**Mus musculus Adamts13, A disintegrin and metalloproteinase with thrombospondin motifs 13**

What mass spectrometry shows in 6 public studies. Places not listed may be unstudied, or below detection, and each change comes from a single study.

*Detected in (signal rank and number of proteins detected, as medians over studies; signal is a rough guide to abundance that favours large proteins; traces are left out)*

- blood myeloid cells | no. 510 of 6000 (1 study)
- cortical GFP-negative cells | no. 1200 of 4700 (1 study)
- blood plasma | no. 800 of 1200 (4 studies, 560 to 1500)

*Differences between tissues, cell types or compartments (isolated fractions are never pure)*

- Mus musculus | GFP-positive interneurons vs GFP-negative cells, both sham | 1.7× lower (n=6)